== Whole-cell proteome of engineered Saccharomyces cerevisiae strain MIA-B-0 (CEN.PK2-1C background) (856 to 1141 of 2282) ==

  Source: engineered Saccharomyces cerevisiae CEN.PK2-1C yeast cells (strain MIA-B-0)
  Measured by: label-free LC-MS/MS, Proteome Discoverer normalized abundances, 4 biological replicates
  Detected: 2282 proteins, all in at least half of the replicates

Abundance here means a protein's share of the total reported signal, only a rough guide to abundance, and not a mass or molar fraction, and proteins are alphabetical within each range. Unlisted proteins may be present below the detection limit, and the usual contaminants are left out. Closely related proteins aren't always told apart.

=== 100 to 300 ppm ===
ARF1; BAT2; BRE5; CAP2; CAR1; CAT2; COX9; CYC7; DBP2; DDI1; DEF1; FSH1; GAS1; GLC8; GSC2; HEM15; KAP95; MAM3; MDM38; MDY2; MIC27; MLP1; MNN9; MSS51; NFU1; NIF3; NUM1; PAC10; RCK2.
RCN2; RIB3; SEC14; SPF1; SPN1; SRM1; TAF10; TAF14; TMT1; TPS3; TUB1; TWF1; UIP4; URA8; XRN1; YHR022C; YJL055W; YME2.

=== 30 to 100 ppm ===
AAP1; ABF1; AGX1; AIM14; AIM21; AIM29; ALT1; APL6; ARC19; ARI1; ARO7; ARP4; ARX1; ATG42; BDH1; BNA5; BRO1; CAF20; CBC2; CBF1.
CBP4; CBP6; CDC11; CDC14; CHS5; CIC1; CIS3; CKI1; CMK2; CMP2; CNB1; COA6; COX26; COX7; COX8; CSS1; CYB5; CYC3; CYC8; DAP2.
DBP1; DID2; DOA1; DOG2; DOP1; DOT5; DPH5; DPL1; EBP2; ECM29; ECM38; EHD3; EMP47; ENT3; ERB1; ERV25; ETT1; FAA4; FAP7; FIS1.
FMP41; FMP46; FOX2; FPR2; FPR4; FRA1; GCN1; GCN20; GCS1; GCV2; GIM3; GIM5; GOS1; GPA2; GPG1; GRX5; GTT1; HAM1; HEK2; HHO1.
HNT1; HOG1; HRK1; HSE1; HSP150; HSP30; HTZ1; ICL2; IGD1; IGO2; IKI3; IMH1; IST2; ISW1; KEL1; LAP2; LHS1; LSG1; LSM12; LSM5.
LSM7; LSO2; MAP2; MAS1; MCK1; MCY1; MET10; MET14; MET2; MGM101; MHO1; MIA40; MIC10; MIC19; MIX17; MKT1; MMS2; MRP4; MRPL1; MRPL28.
MRPL40; MSC3; NAB3; NCE103; NET1; NEW1; NMA111; NOP7; NUP159; NUP60; NVJ2; OSH7; PBP4; PCC1; PCM1; PDR12; PEP1; PHO3; PIN3; PMR1.
PMT1; PMT2; PPN1; PRE2; PRS3; PRS5; PUP1; PUP3; PWP1; PYC2; QCR8; QCR9; RAP1; RCF1; RDL2; REB1; RHO5; RIB4; RIM4; RKI1.
RNY1; RPA135; RPA49; RPC10; RPC19; RPL31B; RPL33B; RPL36A; RPL4B; RPN13; RPO26; RPS21A; RPS9B; RSM10; RSM28; RTT103; SAC1; SCD6; SCW10; SDH3.
SDH5; SDH7; SDS23; SEG1; SFA1; SHE10; SHS1; SLY1; SNF1; SNF7; SNZ3; SOF1; SOL4; SPG4; SPT6; SRP1; SRP54; SRY1; SSO2; SSP120.
STF1; STF2; STH1; SUB1; TDA10; TDA3; THI4; TIM10; TIM23; TIM50; TMA108; TMA22; TMA7; TOS1; TPD3; TPK2; URA4; VMA7; VPS21; VTC2.
WBP1; YAR1; YBT1; YER079W; YET3; YFR006W; YHR097C; YHR112C; YIR035C; YKR018C; YLH47; YLR361C-A; YMR074C; YNL115C; YOR020W-A; YOR131C; YPK1; YPR172W; YRB2.